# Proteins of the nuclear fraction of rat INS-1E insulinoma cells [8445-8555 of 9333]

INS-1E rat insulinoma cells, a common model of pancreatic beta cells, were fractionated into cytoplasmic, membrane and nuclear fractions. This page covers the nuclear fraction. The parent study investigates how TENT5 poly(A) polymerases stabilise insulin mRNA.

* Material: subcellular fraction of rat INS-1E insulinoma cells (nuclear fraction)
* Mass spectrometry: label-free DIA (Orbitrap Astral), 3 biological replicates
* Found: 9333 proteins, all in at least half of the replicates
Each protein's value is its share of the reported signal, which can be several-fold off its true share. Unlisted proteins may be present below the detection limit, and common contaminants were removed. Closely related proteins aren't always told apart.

{"rank": 8445, "gene_name": "Inhbb", "protein_id": "P17491", "description": "Inhibin beta B chain", "share (ppm)": 0.54}
{"rank": 8446, "gene_name": "Zcchc14", "protein_id": "M0R4K3", "description": "Zinc finger CCHC-type containing 14", "share (ppm)": 0.54}
{"rank": 8447, "gene_name": "Gan", "protein_id": "A0ABK0LN48", "description": "Gigaxonin", "share (ppm)": 0.54}
{"rank": 8448, "gene_name": "Srgap3", "protein_id": "F1M5M9", "description": "SLIT-ROBO Rho GTPase-activating protein 3", "share (ppm)": 0.54}
{"rank": 8449, "gene_name": "Evc", "protein_id": "A0A8I5Y1H2", "description": "EvC ciliary complex subunit 1", "share (ppm)": 0.54}
{"rank": 8450, "gene_name": "Dbp", "protein_id": "P16443", "description": "D site-binding protein", "share (ppm)": 0.54}
{"rank": 8451, "gene_name": "Elmod3", "protein_id": "A0A0G2KBB8", "description": "ELMO domain containing 3", "share (ppm)": 0.54}
{"rank": 8452, "gene_name": "Mctp1", "protein_id": "A0A286YFH5", "description": "Multiple C2 and transmembrane domain-containing protein 1", "share (ppm)": 0.54}
{"rank": 8453, "gene_name": "Polg2", "protein_id": "D3ZYP7", "description": "DNA polymerase subunit gamma-2", "share (ppm)": 0.54}
{"rank": 8454, "gene_name": "Tex9", "protein_id": "A0A0G2K5Y3", "description": "Testis expressed 9", "share (ppm)": 0.54}
{"rank": 8455, "gene_name": "Ap1s3", "protein_id": "A0A8I6AAZ1", "description": "AP complex subunit sigma", "share (ppm)": 0.54}
{"rank": 8456, "gene_name": "Limk1", "protein_id": "A0A8I6GL45", "description": "LIM domain kinase 1", "share (ppm)": 0.54}
{"rank": 8457, "gene_name": "Ttc4", "protein_id": "A0A8I5ZMJ3", "description": "Tetratricopeptide repeat domain 4", "share (ppm)": 0.53}
{"rank": 8458, "gene_name": "Trim11", "protein_id": "B1H278", "description": "E3 ubiquitin-protein ligase TRIM11", "share (ppm)": 0.53}
{"rank": 8459, "gene_name": "Mcl1", "protein_id": "Q9Z1P3", "description": "Induced myeloid leukemia cell differentiation protein Mcl-1 homolog", "share (ppm)": 0.53}
{"rank": 8460, "gene_name": "Mkrn3", "protein_id": "D3ZY41", "description": "RING-type E3 ubiquitin transferase", "share (ppm)": 0.53}
{"rank": 8461, "gene_name": "Afg1l", "protein_id": "Q32PX9", "description": "AFG1-like ATPase", "share (ppm)": 0.53}
{"rank": 8462, "gene_name": "Ubxn8", "protein_id": "A0ABK0M5C8", "description": "UBX domain protein 8", "share (ppm)": 0.53}
{"rank": 8463, "gene_name": "Trmt11", "protein_id": "Q7TNK6", "description": "tRNA (guanine(10)-N(2))-methyltransferase TRMT11", "share (ppm)": 0.53}
{"rank": 8464, "gene_name": "E2f4", "protein_id": "D4A9V4", "description": "E2F transcription factor 4", "share (ppm)": 0.53}
{"rank": 8465, "gene_name": "Taf13", "protein_id": "A0ABK0LZ52", "description": "Transcription initiation factor TFIID subunit 13", "share (ppm)": 0.53}
{"rank": 8466, "gene_name": "Lipt1", "protein_id": "A0A8I5ZRJ8", "description": "Lipoyl amidotransferase LIPT1, mitochondrial", "share (ppm)": 0.53}
{"rank": 8467, "gene_name": "Tfe3", "protein_id": "A0A8I5ZU56", "description": "Transcription factor binding to IGHM enhancer 3", "share (ppm)": 0.53}
{"rank": 8468, "gene_name": "Gins1", "protein_id": "A6KHH3", "description": "DNA replication complex GINS protein PSF1", "share (ppm)": 0.53}
{"rank": 8469, "gene_name": "Adck1", "protein_id": "A0A8I5Y874", "description": "AarF domain-containing protein kinase 1", "share (ppm)": 0.53}
{"rank": 8470, "gene_name": "Slc10a7", "protein_id": "Q5PT50", "description": "Sodium/bile acid cotransporter 7", "share (ppm)": 0.53}
{"rank": 8471, "gene_name": "Fchsd2", "protein_id": "A0A0G2K219", "description": "F-BAR and double SH3 domains protein 2", "share (ppm)": 0.53}
{"rank": 8472, "gene_name": "Cck", "protein_id": "P01355", "description": "Cholecystokinin", "share (ppm)": 0.52}
{"rank": 8473, "gene_name": "Dph1", "protein_id": "A0A0G2K269", "description": "2-(3-amino-3-carboxypropyl)histidine synthase subunit 1", "share (ppm)": 0.52}
{"rank": 8474, "gene_name": "Mapkapk5", "protein_id": "F1LN87", "description": "non-specific serine/threonine protein kinase", "share (ppm)": 0.52}
{"rank": 8475, "gene_name": "Kiz", "protein_id": "A0A8I6GHI8", "description": "Centrosomal protein kizuna", "share (ppm)": 0.52}
{"rank": 8476, "gene_name": "Atrnl1", "protein_id": "A0A8I5Y1Z3", "description": "Attractin-like protein 1", "share (ppm)": 0.52}
{"rank": 8477, "gene_name": "Polr2m", "protein_id": "Q91XQ4", "description": "DNA-directed RNA polymerase II subunit GRINL1A", "share (ppm)": 0.52}
{"rank": 8478, "gene_name": "Tsen2", "protein_id": "Q5M954", "description": "tRNA-splicing endonuclease subunit Sen2", "share (ppm)": 0.52}
{"rank": 8479, "gene_name": "Usb1", "protein_id": "Q5I0I5", "description": "U6 snRNA phosphodiesterase 1", "share (ppm)": 0.52}
{"rank": 8480, "gene_name": "Myo16", "protein_id": "Q9ERC1", "description": "Unconventional myosin-XVI", "share (ppm)": 0.52}
{"rank": 8481, "gene_name": "Sh2d3c", "protein_id": "A0A8I5ZME7", "description": "SH2 domain containing 3C", "share (ppm)": 0.52}
{"rank": 8482, "gene_name": "Tusc2", "protein_id": "D3Z8Q5", "description": "Tumor suppressor 2, mitochondrial calcium regulator", "share (ppm)": 0.52}
{"rank": 8483, "gene_name": "Optn", "protein_id": "Q8R5M4", "description": "Optineurin", "share (ppm)": 0.52}
{"rank": 8484, "gene_name": "Mcm8", "protein_id": "D3ZVK1", "description": "DNA helicase MCM8", "share (ppm)": 0.52}
{"rank": 8485, "gene_name": "Tk1", "protein_id": "A0A8I6A703", "description": "Thymidine kinase", "share (ppm)": 0.52}
{"rank": 8486, "gene_name": "Slc29a3", "protein_id": "Q80WK7", "description": "Equilibrative nucleoside transporter 3", "share (ppm)": 0.52}
{"rank": 8487, "gene_name": "Gfod1", "protein_id": "A0ABK0L8X2", "description": "Gfo/Idh/MocA-like oxidoreductase domain containing 1", "share (ppm)": 0.52}
{"rank": 8488, "gene_name": "Ifi30", "protein_id": "Q499T2", "description": "Gamma-interferon-inducible lysosomal thiol reductase", "share (ppm)": 0.52}
{"rank": 8489, "gene_name": "Snapc3", "protein_id": "Q5BK68", "description": "snRNA-activating protein complex subunit 3", "share (ppm)": 0.52}
{"rank": 8490, "gene_name": "Prrt1b", "protein_id": "A0ABK0M9H8", "description": "Proline rich transmembrane protein 1B", "share (ppm)": 0.51}
{"rank": 8491, "gene_name": "Cramp1", "protein_id": "D3ZNU3", "description": "Cramped chromatin regulator homolog 1", "share (ppm)": 0.51}
{"rank": 8492, "gene_name": "Rubcn", "protein_id": "A0A0G2K687", "description": "Rubicon autophagy regulator", "share (ppm)": 0.51}
{"rank": 8493, "gene_name": "Zc3h12b", "protein_id": "D4ACQ4", "description": "Zinc finger CCCH-type containing 12B", "share (ppm)": 0.51}
{"rank": 8494, "gene_name": "Rnaseh1", "protein_id": "Q5BK46", "description": "Ribonuclease H1", "share (ppm)": 0.51}
{"rank": 8495, "gene_name": "Plk4", "protein_id": "B2GUY1", "description": "Serine/threonine-protein kinase PLK4", "share (ppm)": 0.51}
{"rank": 8496, "gene_name": "Dync2i2", "protein_id": "A0A0G2QC64", "description": "Cytoplasmic dynein 2 intermediate chain 2", "share (ppm)": 0.51}
{"rank": 8497, "gene_name": "Elfn2", "protein_id": "D3ZH36", "description": "Extracellular leucine-rich repeat and fibronectin type III domain containing 2", "share (ppm)": 0.51}
{"rank": 8498, "gene_name": "Chek1", "protein_id": "Q91ZN7", "description": "Serine/threonine-protein kinase Chk1", "share (ppm)": 0.51}
{"rank": 8499, "gene_name": "Sncaip", "protein_id": "D3ZWQ5", "description": "Synuclein, alpha interacting protein", "share (ppm)": 0.51}
{"rank": 8500, "gene_name": "Ppp1r11", "protein_id": "Q6MFY6", "description": "E3 ubiquitin-protein ligase PPP1R11", "share (ppm)": 0.51}
{"rank": 8501, "gene_name": "Tnip1", "protein_id": "D3ZHV1", "description": "TNFAIP3 interacting protein 1", "share (ppm)": 0.51}
{"rank": 8502, "gene_name": "Ppm1k", "protein_id": "A6K136", "description": "Protein phosphatase Mn(2+)-dependent 1K", "share (ppm)": 0.5}
{"rank": 8503, "gene_name": "Nrif1", "protein_id": "Q4V8E9", "description": "Neurotrophin receptor-interacting factor 1", "share (ppm)": 0.5}
{"rank": 8504, "gene_name": "Pank1", "protein_id": "A0A8I5ZUU2", "description": "pantothenate kinase", "share (ppm)": 0.5}
{"rank": 8505, "gene_name": "Pdia2", "protein_id": "A0A8I6A0T0", "description": "Protein disulfide-isomerase A2", "share (ppm)": 0.5}
{"rank": 8506, "gene_name": "Klf13", "protein_id": "A0ABK0M883", "description": "KLF transcription factor 13", "share (ppm)": 0.5}
{"rank": 8507, "gene_name": "Snapc2", "protein_id": "Q68FX5", "description": "snRNA-activating protein complex subunit 2", "share (ppm)": 0.5}
{"rank": 8508, "gene_name": "Paat", "protein_id": "Q5XI46", "description": "ATPase PAAT", "share (ppm)": 0.5}
{"rank": 8509, "gene_name": "Insr", "protein_id": "A0A8J8Y5N6", "description": "Tyrosine-protein kinase receptor", "share (ppm)": 0.5}
{"rank": 8510, "gene_name": "Tfpt", "protein_id": "Q9JMG6", "description": "TCF3 fusion partner homolog", "share (ppm)": 0.5}
{"rank": 8511, "gene_name": "Fbxo4", "protein_id": "D3ZIH4", "description": "F-box only protein 4", "share (ppm)": 0.5}
{"rank": 8512, "gene_name": "Nuak2", "protein_id": "Q66HE5", "description": "NUAK family SNF1-like kinase 2", "share (ppm)": 0.5}
{"rank": 8513, "gene_name": "Antxr2", "protein_id": "A0A8I5ZVI5", "description": "Anthrax toxin receptor", "share (ppm)": 0.49}
{"rank": 8514, "gene_name": "Rad51d", "protein_id": "A0A8L2Q4J8", "description": "Ring finger and FYVE-like domain containing E3 ubiquitin protein ligase", "share (ppm)": 0.49}
{"rank": 8515, "gene_name": "Bbs5", "protein_id": "A6HM08", "description": "Bardet-Biedl syndrome 5 protein homolog", "share (ppm)": 0.49}
{"rank": 8516, "gene_name": "Slc38a5", "protein_id": "A2VCW5", "description": "Sodium-coupled neutral amino acid transporter 5", "share (ppm)": 0.49}
{"rank": 8517, "gene_name": "Uevld", "protein_id": "A0A8I6ALM7", "description": "UEV and lactate/malate dehyrogenase domains", "share (ppm)": 0.49}
{"rank": 8518, "gene_name": "Asrgl1", "protein_id": "Q8VI04", "description": "Isoaspartyl peptidase/L-asparaginase", "share (ppm)": 0.49}
{"rank": 8519, "gene_name": "Chfr", "protein_id": "A0A8J8XDG1", "description": "E3 ubiquitin-protein ligase CHFR", "share (ppm)": 0.49}
{"rank": 8520, "gene_name": "Dnajc27", "protein_id": "Q6IML7", "description": "DnaJ homolog subfamily C member 27", "share (ppm)": 0.49}
{"rank": 8521, "gene_name": "Birc3", "protein_id": "A0A0G2JTI9", "description": "RING-type E3 ubiquitin transferase", "share (ppm)": 0.49}
{"rank": 8522, "gene_name": "Tmem178a", "protein_id": "Q68FV0", "description": "Transmembrane protein 178A", "share (ppm)": 0.49}
{"rank": 8523, "gene_name": "Zfp764l1", "protein_id": "M0R5W9", "description": "Zinc finger protein 764 like 1", "share (ppm)": 0.49}
{"rank": 8524, "gene_name": "Herc3", "protein_id": "D3ZPP6", "description": "HECT and RLD domain containing E3 ubiquitin protein ligase 3", "share (ppm)": 0.49}
{"rank": 8525, "gene_name": "Mocs1", "protein_id": "A0A8I6GKB1", "description": "Molybdenum cofactor biosynthesis protein 1", "share (ppm)": 0.49}
{"rank": 8526, "gene_name": "Atxn7l2", "protein_id": "A0ABK0LP53", "description": "Ataxin 7-like 2", "share (ppm)": 0.48}
{"rank": 8527, "gene_name": "Foxn2", "protein_id": "F1LZM0", "description": "Forkhead box N2", "share (ppm)": 0.48}
{"rank": 8528, "gene_name": "Mvb12b", "protein_id": "A0A8I6ABB8", "description": "Multivesicular body subunit 12B", "share (ppm)": 0.48}
{"rank": 8529, "gene_name": "Tlk1", "protein_id": "A0A096MJL4", "description": "Tousled-like kinase 1", "share (ppm)": 0.48}
{"rank": 8530, "gene_name": "En1", "protein_id": "A0A0G2JT82", "description": "Homeobox protein engrailed-like", "share (ppm)": 0.48}
{"rank": 8531, "gene_name": "Coa8", "protein_id": "Q32Q90", "description": "Cytochrome c oxidase assembly factor 8", "share (ppm)": 0.48}
{"rank": 8532, "gene_name": "Oma1", "protein_id": "D3ZS74", "description": "Metalloendopeptidase OMA1, mitochondrial", "share (ppm)": 0.48}
{"rank": 8533, "gene_name": "Sft2d3", "protein_id": "D3ZV26", "description": "Vesicle transport protein", "share (ppm)": 0.48}
{"rank": 8534, "gene_name": "Rab5if", "protein_id": "Q5FVK9", "description": "RAB5 interacting factor", "share (ppm)": 0.48}
{"rank": 8535, "gene_name": "Ctdspl", "protein_id": "A0A8I6GE87", "description": "protein-serine/threonine phosphatase", "share (ppm)": 0.47}
{"rank": 8536, "gene_name": "Sel1l3", "protein_id": "A0A8I5YCG4", "description": "SEL1L family member 3", "share (ppm)": 0.47}
{"rank": 8537, "gene_name": "Igfbp5", "protein_id": "P24594", "description": "Insulin-like growth factor-binding protein 5", "share (ppm)": 0.47}
{"rank": 8538, "gene_name": "Psen2", "protein_id": "O88777", "description": "Presenilin-2", "share (ppm)": 0.47}
{"rank": 8539, "gene_name": "Zranb3", "protein_id": "A0ABK0LPA2", "description": "Zinc finger RANBP2-type containing 3", "share (ppm)": 0.47}
{"rank": 8540, "gene_name": "Abcc10", "protein_id": "A0A8I5ZL94", "description": "ATP-binding cassette sub-family C member 10", "share (ppm)": 0.47}
{"rank": 8541, "gene_name": "Opcml", "protein_id": "P32736", "description": "Opioid-binding protein/cell adhesion molecule", "share (ppm)": 0.47}
{"rank": 8542, "gene_name": "Cracr2a", "protein_id": "A0A8I5ZRP8", "description": "Calcium release activated channel regulator 2A", "share (ppm)": 0.47}
{"rank": 8543, "gene_name": "Zfp950l5", "protein_id": "A0A8I6AZW3", "description": "Zinc finger protein 950 like 5", "share (ppm)": 0.47}
{"rank": 8544, "gene_name": "Rnf187", "protein_id": "D3Z8N2", "description": "E3 ubiquitin-protein ligase RNF187", "share (ppm)": 0.47}
{"rank": 8545, "gene_name": "Pcnx1", "protein_id": "E9PSU6", "description": "Pecanex-like protein 1", "share (ppm)": 0.47}
{"rank": 8546, "gene_name": "Mfsd12", "protein_id": "F1M4E3", "description": "Major facilitator superfamily domain-containing protein 12", "share (ppm)": 0.47}
{"rank": 8547, "gene_name": "Ssc5d", "protein_id": "D3ZPK4", "description": "Soluble scavenger receptor cysteine-rich domain-containing protein SSC5D", "share (ppm)": 0.46}
{"rank": 8548, "gene_name": "Fem1a", "protein_id": "Q4V890", "description": "Protein fem-1 homolog A", "share (ppm)": 0.46}
{"rank": 8549, "gene_name": "Abcb1b", "protein_id": "G3V9J6", "description": "P-type phospholipid transporter", "share (ppm)": 0.46}
{"rank": 8550, "gene_name": "Ccdc43", "protein_id": "Q5BK07", "description": "Coiled-coil domain-containing protein 43", "share (ppm)": 0.46}
{"rank": 8551, "gene_name": "Rnf149", "protein_id": "D3ZI66", "description": "Ring finger protein 149", "share (ppm)": 0.46}
{"rank": 8552, "gene_name": "Klf16", "protein_id": "B2GUY9", "description": "KLF transcription factor 16", "share (ppm)": 0.46}
{"rank": 8553, "gene_name": "Znf518a", "protein_id": "Q499R0", "description": "Zinc finger protein 518A", "share (ppm)": 0.46}
{"rank": 8554, "gene_name": "Ankrd13c", "protein_id": "D3ZMJ4", "description": "Ankyrin repeat domain-containing protein 13C", "share (ppm)": 0.46}
{"rank": 8555, "gene_name": "Polq", "protein_id": "D4A628", "description": "DNA polymerase theta", "share (ppm)": 0.46}